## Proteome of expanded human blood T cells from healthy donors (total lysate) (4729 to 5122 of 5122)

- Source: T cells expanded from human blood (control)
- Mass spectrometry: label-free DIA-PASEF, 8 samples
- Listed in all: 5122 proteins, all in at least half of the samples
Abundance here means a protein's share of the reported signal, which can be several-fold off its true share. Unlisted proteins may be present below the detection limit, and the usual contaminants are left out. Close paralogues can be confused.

4729. APTX: 13 ppm, detected in 7 of 8
4730. TUBGCP4: 13 ppm, detected in 7 of 8
4731. CAAP1: 13 ppm
4732. LSM1: 13 ppm, detected in 5 of 8
4733. INPP5K: 13 ppm
4734. ATF2: 13 ppm
4735. VPS50: 13 ppm
4736. AGAP3: 13 ppm
4737. MAP7D3: 13 ppm
4738. DHRS3: 13 ppm, detected in 6 of 8
4739. GINS1: 13 ppm, detected in 7 of 8
4740. TPRKB: 13 ppm, detected in 7 of 8
4741. NLN: 13 ppm, detected in 6 of 8
4742. ZMYM2: 13 ppm, detected in 7 of 8
4743. ZCCHC3: 13 ppm
4744. CRADD: 13 ppm, detected in 7 of 8
4745. MED12: 13 ppm
4746. CTH: 13 ppm, detected in 6 of 8
4747. TJP2: 13 ppm
4748. PEX13: 13 ppm, detected in 7 of 8
4749. TCAF1: 13 ppm
4750. LRRC41: 13 ppm, detected in 7 of 8
4751. ATP6V1F: 13 ppm, detected in 5 of 8
4752. GDPGP1: 13 ppm, detected in 5 of 8
4753. SLC30A5: 13 ppm
4754. ZC2HC1A: 13 ppm, detected in 7 of 8
4755. TBCK: 13 ppm, detected in 7 of 8
4756. DMAC2: 13 ppm, detected in 4 of 8
4757. PSTPIP2: 12 ppm, detected in 6 of 8
4758. PRORP: 12 ppm, detected in 7 of 8
4759. PALLD: 12 ppm, detected in 5 of 8
4760. TNFRSF11A: 12 ppm, detected in 4 of 8
4761. RIOK1: 12 ppm
4762. RNASEL: 12 ppm, detected in 6 of 8
4763. RBM33: 12 ppm, detected in 7 of 8
4764. DBN1: 12 ppm, detected in 6 of 8
4765. NOMO3/NOMO2: 12 ppm
4766. WDR45: 12 ppm
4767. ACVR1: 12 ppm, detected in 5 of 8
4768. PINX1: 12 ppm, detected in 7 of 8
4769. MTHFS: 12 ppm
4770. DENND1B: 12 ppm, detected in 5 of 8
4771. CBS: 12 ppm, detected in 5 of 8
4772. FOXJ3: 12 ppm
4773. MTMR12: 12 ppm
4774. PRPF18: 12 ppm, detected in 6 of 8
4775. SNTB2: 12 ppm, detected in 5 of 8
4776. TBPL1: 12 ppm
4777. COMMD3: 12 ppm
4778. DCP1B: 12 ppm, detected in 6 of 8
4779. DROSHA: 12 ppm
4780. NHEJ1: 12 ppm, detected in 6 of 8
4781. CWF19L2: 12 ppm
4782. PTRH2: 12 ppm
4783. TPM1: 12 ppm
4784. PRXL2B: 12 ppm, detected in 7 of 8
4785. PARG: 12 ppm
4786. EMC6: 12 ppm, detected in 4 of 8
4787. PHACTR4: 12 ppm
4788. DHPS: 12 ppm, detected in 7 of 8
4789. CCDC134: 12 ppm
4790. RBM15B: 12 ppm, detected in 5 of 8
4791. MRPS21: 12 ppm
4792. SLC12A7: 12 ppm
4793. RBM24/RBM38: 12 ppm
4794. KAT2B: 12 ppm
4795. NOL12: 12 ppm, detected in 6 of 8
4796. ATXN2: 12 ppm, detected in 7 of 8
4797. ACTR8: 12 ppm
4798. TRANK1: 12 ppm, detected in 5 of 8
4799. MACO1: 12 ppm, detected in 6 of 8
4800. PPP1R16B: 12 ppm
4801. CCNH: 12 ppm, detected in 7 of 8
4802. WDR76: 12 ppm, detected in 7 of 8
4803. RNF170: 12 ppm
4804. ATXN3: 12 ppm, detected in 7 of 8
4805. TTF2: 12 ppm
4806. POU2F1: 12 ppm
4807. POLG: 12 ppm, detected in 6 of 8
4808. TAF10: 12 ppm, detected in 7 of 8
4809. KIF22: 12 ppm
4810. CTNNA1: 12 ppm
4811. TRAF5: 12 ppm, detected in 7 of 8
4812. RRAS: 12 ppm
4813. NAA30: 12 ppm
4814. MAP4K5: 12 ppm
4815. AZGP1: 12 ppm, detected in 4 of 8
4816. LRRC8D: 12 ppm
4817. KIDINS220: 12 ppm, detected in 7 of 8
4818. YOD1: 12 ppm, detected in 4 of 8
4819. TRMT61A: 11 ppm
4820. ECE1: 11 ppm, detected in 7 of 8
4821. H2BC17: 11 ppm, detected in 6 of 8
4822. ZBP1: 11 ppm, detected in 7 of 8
4823. CDK12: 11 ppm
4824. CC2D2B: 11 ppm, detected in 4 of 8
4825. COG3: 11 ppm
4826. USF2: 11 ppm
4827. ETNK1: 11 ppm
4828. RRP7A: 11 ppm
4829. SDF4: 11 ppm, detected in 6 of 8
4830. PRMT7: 11 ppm
4831. CCDC59: 11 ppm, detected in 4 of 8
4832. TAF5L: 11 ppm, detected in 5 of 8
4833. TUBGCP5: 11 ppm, detected in 7 of 8
4834. PIK3R2: 11 ppm
4835. KIF5C: 11 ppm, detected in 7 of 8
4836. ZFC3H1: 11 ppm
4837. ZSWIM8: 11 ppm, detected in 6 of 8
4838. MICAL3: 11 ppm, detected in 6 of 8
4839. HECA: 11 ppm, detected in 5 of 8
4840. KAT7: 11 ppm, detected in 6 of 8
4841. ARL4C: 11 ppm, detected in 6 of 8
4842. NME6: 11 ppm, detected in 7 of 8
4843. SIL1: 11 ppm, detected in 6 of 8
4844. CALCOCO2: 11 ppm
4845. NOM1: 11 ppm, detected in 6 of 8
4846. MLST8: 11 ppm
4847. TRAPPC2/TRAPPC2B: 11 ppm
4848. MARCHF5: 11 ppm, detected in 6 of 8
4849. CCDC186: 11 ppm
4850. VSIR: 11 ppm, detected in 4 of 8
4851. MYH10: 11 ppm, detected in 5 of 8
4852. THUMPD3: 11 ppm
4853. ZFAND1: 11 ppm
4854. CRMP1: 11 ppm, detected in 4 of 8
4855. PTPRE: 11 ppm
4856. NCOR2: 11 ppm
4857. C6orf47: 11 ppm, detected in 6 of 8
4858. SMG6: 11 ppm, detected in 7 of 8
4859. WDFY2: 11 ppm, detected in 6 of 8
4860. METTL15: 11 ppm, detected in 7 of 8
4861. BAG3: 11 ppm, detected in 6 of 8
4862. CHMP5: 11 ppm, detected in 6 of 8
4863. PAN2: 11 ppm, detected in 7 of 8
4864. ZMYM3: 11 ppm
4865. TBL1X: 11 ppm
4866. SLC25A13: 11 ppm, detected in 7 of 8
4867. CHCHD6: 11 ppm, detected in 6 of 8
4868. GLRX5: 10 ppm, detected in 7 of 8
4869. ZBTB11: 10 ppm
4870. OXR1: 10 ppm, detected in 7 of 8
4871. ARNT: 10 ppm
4872. ACTR6: 10 ppm
4873. AGTPBP1: 10 ppm
4874. BSDC1: 10 ppm
4875. MIPEP: 10 ppm, detected in 7 of 8
4876. IFIH1: 10 ppm
4877. MTO1: 10 ppm, detected in 5 of 8
4878. POLR2J/POLR2J2/POLR2J3: 10 ppm, detected in 6 of 8
4879. PLCB3: 10 ppm
4880. ACSL6: 10 ppm, detected in 7 of 8
4881. DIAPH2: 10 ppm, detected in 7 of 8
4882. IGKC: 10 ppm
4883. HAVCR2: 10 ppm, detected in 4 of 8
4884. PHKB: 10 ppm, detected in 7 of 8
4885. DUS2: 10 ppm
4886. INPP4B: 10 ppm, detected in 7 of 8
4887. PLEKHO1: 10 ppm, detected in 6 of 8
4888. MRTFA: 10 ppm
4889. PAK1: 10 ppm
4890. MCL1: 10 ppm, detected in 4 of 8
4891. CDYL: 10 ppm
4892. ITM2B: 10 ppm, detected in 5 of 8
4893. MAPKBP1: 9.9 ppm, detected in 6 of 8
4894. GTPBP6: 9.9 ppm, detected in 6 of 8
4895. POLE: 9.9 ppm, detected in 7 of 8
4896. AKAP10: 9.9 ppm
4897. NOL6: 9.9 ppm
4898. CMSS1: 9.9 ppm, detected in 7 of 8
4899. SHARPIN: 9.9 ppm, detected in 5 of 8
4900. ADGRG1: 9.8 ppm, detected in 6 of 8
4901. LYN: 9.8 ppm, detected in 6 of 8
4902. MPHOSPH10: 9.7 ppm, detected in 4 of 8
4903. OXSM: 9.7 ppm
4904. C16orf54: 9.6 ppm, detected in 4 of 8
4905. CDKN2C: 9.6 ppm, detected in 4 of 8
4906. RALGAPA2: 9.6 ppm
4907. PFDN4: 9.6 ppm, detected in 5 of 8
4908. SIRT1: 9.5 ppm, detected in 7 of 8
4909. PEX5L: 9.5 ppm, detected in 5 of 8
4910. TUT1: 9.5 ppm, detected in 7 of 8
4911. URB1: 9.5 ppm, detected in 7 of 8
4912. RPAP2: 9.3 ppm
4913. PAXIP1: 9.3 ppm
4914. AATF: 9.3 ppm, detected in 5 of 8
4915. BRD7: 9.3 ppm, detected in 6 of 8
4916. VAMP4: 9.3 ppm, detected in 7 of 8
4917. DAXX: 9.3 ppm
4918. PHKA2: 9.2 ppm, detected in 5 of 8
4919. DUSP3: 9.2 ppm
4920. SDCBP: 9.2 ppm
4921. CLCN3: 9.2 ppm, detected in 5 of 8
4922. CUEDC2: 9.2 ppm, detected in 5 of 8
4923. NCOA6: 9.2 ppm, detected in 6 of 8
4924. CCR6: 9.1 ppm, detected in 7 of 8
4925. GOLT1B: 9.1 ppm
4926. L3MBTL3: 9.1 ppm
4927. MGME1: 9.1 ppm
4928. C19orf47: 9 ppm
4929. HEXIM1: 9 ppm
4930. ZNF830: 9 ppm, detected in 7 of 8
4931. KHNYN: 9 ppm, detected in 5 of 8
4932. ANKRD28: 8.9 ppm
4933. TRIM14: 8.9 ppm, detected in 6 of 8
4934. HERPUD1: 8.8 ppm
4935. GRAMD1B: 8.8 ppm, detected in 5 of 8
4936. MBOAT1: 8.8 ppm, detected in 5 of 8
4937. ABCB6: 8.7 ppm, detected in 7 of 8
4938. FRMD4B: 8.7 ppm, detected in 7 of 8
4939. NF1: 8.7 ppm
4940. DYNLRB1: 8.7 ppm
4941. NEPRO: 8.6 ppm, detected in 6 of 8
4942. TPX2: 8.6 ppm, detected in 6 of 8
4943. LAGE3: 8.5 ppm, detected in 5 of 8
4944. HSPA2: 8.5 ppm, detected in 5 of 8
4945. SLC39A14: 8.5 ppm
4946. RAB2B: 8.5 ppm, detected in 7 of 8
4947. TSR3: 8.4 ppm, detected in 6 of 8
4948. TCP11L1: 8.4 ppm, detected in 7 of 8
4949. CHEK1: 8.4 ppm
4950. ZNF511: 8.4 ppm
4951. AKAP11: 8.3 ppm, detected in 7 of 8
4952. JMJD6: 8.3 ppm, detected in 4 of 8
4953. C3: 8.3 ppm, detected in 7 of 8
4954. FLCN: 8.3 ppm, detected in 6 of 8
4955. ZHX2: 8.2 ppm, detected in 6 of 8
4956. RPP25: 8.2 ppm, detected in 6 of 8
4957. HERC2: 8.2 ppm, detected in 7 of 8
4958. MED15: 8.2 ppm, detected in 6 of 8
4959. LPGAT1: 8.2 ppm, detected in 6 of 8
4960. IRF2BPL: 8.2 ppm
4961. DDX10: 8.1 ppm
4962. CNTRL: 8.1 ppm, detected in 4 of 8
4963. COMMD8: 8.1 ppm
4964. SETD2: 8 ppm
4965. FLVCR1: 8 ppm
4966. GAB2: 8 ppm, detected in 5 of 8
4967. EIF2AK3: 8 ppm
4968. C3orf38: 8 ppm, detected in 7 of 8
4969. PALS2: 7.9 ppm, detected in 6 of 8
4970. HS2ST1: 7.9 ppm, detected in 5 of 8
4971. CD7: 7.9 ppm, detected in 6 of 8
4972. BARD1: 7.9 ppm, detected in 6 of 8
4973. HAUS2: 7.8 ppm, detected in 6 of 8
4974. LIN54: 7.8 ppm, detected in 6 of 8
4975. GPATCH4: 7.8 ppm, detected in 6 of 8
4976. NDUFAF7: 7.8 ppm, detected in 7 of 8
4977. TGFBR3: 7.7 ppm, detected in 6 of 8
4978. ARID3A: 7.6 ppm, detected in 6 of 8
4979. TSC1: 7.6 ppm
4980. ARAP2: 7.6 ppm
4981. IFI44: 7.6 ppm, detected in 4 of 8
4982. RBKS: 7.6 ppm
4983. SUMF1: 7.5 ppm, detected in 6 of 8
4984. ITGA6: 7.5 ppm, detected in 5 of 8
4985. ZBED1: 7.5 ppm, detected in 6 of 8
4986. IMP3: 7.4 ppm, detected in 7 of 8
4987. TAOK1: 7.4 ppm, detected in 7 of 8
4988. UTP25: 7.4 ppm, detected in 5 of 8
4989. CRTC2: 7.4 ppm, detected in 4 of 8
4990. KDM4B: 7.4 ppm, detected in 5 of 8
4991. ALG3: 7.3 ppm
4992. MYO1B: 7.3 ppm, detected in 5 of 8
4993. SMARCAL1: 7.3 ppm, detected in 5 of 8
4994. MLLT6: 7.3 ppm, detected in 7 of 8
4995. CFAP410: 7.3 ppm
4996. VPS13D: 7.2 ppm, detected in 6 of 8
4997. IL13: 7.2 ppm, detected in 4 of 8
4998. MTCL3: 7.1 ppm, detected in 4 of 8
4999. FAM20B: 7.1 ppm, detected in 6 of 8
5000. TGS1: 7.1 ppm, detected in 5 of 8
5001. HAUS1: 7.1 ppm, detected in 4 of 8
5002. PCLAF: 7.1 ppm, detected in 7 of 8
5003. MAN1C1: 7 ppm, detected in 5 of 8
5004. CD86: 7 ppm, detected in 5 of 8
5005. ZKSCAN1: 7 ppm, detected in 4 of 8
5006. MT-CO3: 7 ppm, detected in 5 of 8
5007. SRFBP1: 7 ppm, detected in 4 of 8
5008. USP20: 7 ppm, detected in 4 of 8
5009. PKN2: 6.9 ppm, detected in 4 of 8
5010. SS18: 6.9 ppm, detected in 4 of 8
5011. ASB2: 6.9 ppm
5012. SMYD5: 6.8 ppm
5013. SENP7: 6.8 ppm, detected in 7 of 8
5014. OGFOD3: 6.8 ppm, detected in 5 of 8
5015. ZCCHC17: 6.8 ppm, detected in 6 of 8
5016. FAM117A: 6.8 ppm, detected in 5 of 8
5017. ATAD2: 6.7 ppm
5018. CASC3: 6.7 ppm, detected in 7 of 8
5019. RBM19: 6.7 ppm, detected in 7 of 8
5020. DST: 6.7 ppm, detected in 4 of 8
5021. SNAPIN: 6.6 ppm
5022. GPATCH11: 6.6 ppm
5023. PMS2: 6.6 ppm, detected in 6 of 8
5024. CWC25: 6.5 ppm, detected in 7 of 8
5025. CASS4: 6.5 ppm, detected in 6 of 8
5026. PRUNE1: 6.5 ppm, detected in 4 of 8
5027. RPS6KB1: 6.4 ppm, detected in 6 of 8
5028. INTS14: 6.4 ppm
5029. SIKE1: 6.4 ppm, detected in 4 of 8
5030. TOR2A: 6.4 ppm
5031. ARRDC1: 6.4 ppm, detected in 4 of 8
5032. GALNT3: 6.4 ppm, detected in 6 of 8
5033. RBM45: 6.3 ppm, detected in 7 of 8
5034. VPS37A: 6.3 ppm, detected in 7 of 8
5035. RENBP: 6.2 ppm, detected in 6 of 8
5036. CCNB2: 6.2 ppm, detected in 7 of 8
5037. MED27: 6.1 ppm, detected in 6 of 8
5038. KIF14: 6.1 ppm, detected in 6 of 8
5039. KIF23: 6.1 ppm, detected in 7 of 8
5040. MCAT: 6.1 ppm, detected in 7 of 8
5041. TOMM22: 6 ppm, detected in 6 of 8
5042. DOCK5: 6 ppm, detected in 4 of 8
5043. STEEP1: 5.9 ppm, detected in 6 of 8
5044. RCHY1: 5.9 ppm
5045. RNF14: 5.9 ppm
5046. ARID4A: 5.9 ppm, detected in 7 of 8
5047. GSTCD: 5.9 ppm, detected in 6 of 8
5048. PLEKHG3: 5.8 ppm, detected in 4 of 8
5049. LAT2: 5.7 ppm, detected in 5 of 8
5050. ZDHHC18: 5.7 ppm
5051. ARG2: 5.7 ppm, detected in 4 of 8
5052. DMXL1: 5.6 ppm, detected in 6 of 8
5053. SURF6: 5.6 ppm, detected in 4 of 8
5054. KIF20B: 5.6 ppm, detected in 7 of 8
5055. DPY19L1: 5.6 ppm, detected in 6 of 8
5056. BUB1B: 5.6 ppm, detected in 6 of 8
5057. GPR183: 5.6 ppm, detected in 5 of 8
5058. BAG4: 5.5 ppm, detected in 4 of 8
5059. PLXNC1: 5.5 ppm, detected in 5 of 8
5060. MPHOSPH6: 5.4 ppm, detected in 4 of 8
5061. THAP12: 5.4 ppm, detected in 4 of 8
5062. AFF4: 5.4 ppm, detected in 7 of 8
5063. PM20D2: 5.4 ppm, detected in 5 of 8
5064. SYK: 5.3 ppm, detected in 4 of 8
5065. ACP5: 5.2 ppm
5066. ZBTB1: 5.2 ppm, detected in 5 of 8
5067. C5orf22: 5.2 ppm, detected in 7 of 8
5068. RINL: 5.1 ppm, detected in 5 of 8
5069. TTC9: 5.1 ppm, detected in 5 of 8
5070. DOHH: 5.1 ppm, detected in 5 of 8
5071. AP4S1: 5 ppm, detected in 6 of 8
5072. ESF1: 5 ppm, detected in 4 of 8
5073. EHHADH: 5 ppm, detected in 5 of 8
5074. TRAV12-2: 5 ppm, detected in 4 of 8
5075. LIF: 4.7 ppm, detected in 4 of 8
5076. VANGL1: 4.7 ppm, detected in 5 of 8
5077. SUPT20H: 4.7 ppm, detected in 6 of 8
5078. UBAC1: 4.7 ppm, detected in 6 of 8
5079. PRRC2B: 4.7 ppm, detected in 4 of 8
5080. BCL2L11: 4.6 ppm, detected in 4 of 8
5081. ZNF268: 4.6 ppm, detected in 4 of 8
5082. TNS1: 4.6 ppm, detected in 4 of 8
5083. POLR3B: 4.5 ppm
5084. NKTR: 4.4 ppm, detected in 6 of 8
5085. VPS37B: 4.4 ppm, detected in 7 of 8
5086. KIF20A: 4.4 ppm, detected in 7 of 8
5087. UIMC1: 4.4 ppm, detected in 4 of 8
5088. MAP3K20: 4.4 ppm, detected in 4 of 8
5089. BTN2A1: 4.2 ppm, detected in 5 of 8
5090. TIMELESS: 4.2 ppm, detected in 5 of 8
5091. JCHAIN: 4.1 ppm, detected in 4 of 8
5092. FOSL2: 4.1 ppm, detected in 6 of 8
5093. TRIM32: 4.1 ppm, detected in 5 of 8
5094. CHCHD2: 4 ppm, detected in 4 of 8
5095. REPIN1: 3.9 ppm, detected in 6 of 8
5096. INO80: 3.8 ppm, detected in 6 of 8
5097. UBAP1: 3.8 ppm, detected in 4 of 8
5098. ETV3: 3.8 ppm, detected in 5 of 8
5099. TTI2: 3.7 ppm, detected in 6 of 8
5100. SEC14L2: 3.7 ppm, detected in 5 of 8
5101. ZEB1: 3.7 ppm, detected in 7 of 8
5102. SLAIN1: 3.7 ppm, detected in 4 of 8
5103. ZNF217: 3.7 ppm, detected in 6 of 8
5104. LDB1: 3.7 ppm, detected in 5 of 8
5105. CKAP2: 3.6 ppm, detected in 7 of 8
5106. FAM169A: 3.5 ppm, detected in 5 of 8
5107. TAMM41: 3.4 ppm, detected in 6 of 8
5108. GTF2H1: 3.2 ppm, detected in 4 of 8
5109. WDR62: 3.1 ppm, detected in 5 of 8
5110. UBR3: 3.1 ppm, detected in 4 of 8
5111. SKA3: 3 ppm, detected in 5 of 8
5112. LIG4: 2.9 ppm, detected in 4 of 8
5113. DHRS7B: 2.6 ppm, detected in 4 of 8
5114. ARFRP1: 2.6 ppm, detected in 4 of 8
5115. NFATC2IP: 2.6 ppm, detected in 4 of 8
5116. AKAP1: 2.5 ppm, detected in 5 of 8
5117. GTSF1: 2.4 ppm, detected in 4 of 8
5118. LMO7: 2.4 ppm, detected in 4 of 8
5119. MED13: 2.3 ppm, detected in 4 of 8
5120. NLRP1: 2.1 ppm, detected in 6 of 8
5121. STX2: 1.9 ppm, detected in 4 of 8
5122. PON2: 1.6 ppm, detected in 4 of 8